## Canis lupus Heterochromatin protein 1-binding protein 3 (HP1BP3)

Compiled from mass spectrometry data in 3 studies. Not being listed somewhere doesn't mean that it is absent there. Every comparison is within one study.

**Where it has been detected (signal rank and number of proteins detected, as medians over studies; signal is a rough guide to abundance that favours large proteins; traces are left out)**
• endothelial colony-forming cells; rank 640 of 7200 (1 study)
• SI-6 cells (Canis lupus familiaris with Influenza A virus); rank 830 of 1300 (1 study)
• MDCK cells (Canis lupus familiaris with Influenza A virus); rank 860 of 1300 (1 study)

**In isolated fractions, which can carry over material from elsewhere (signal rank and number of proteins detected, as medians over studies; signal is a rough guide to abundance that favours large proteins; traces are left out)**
• dog uterine stromal cells, extracellular vesicles; rank 270 of 2200 (1 study)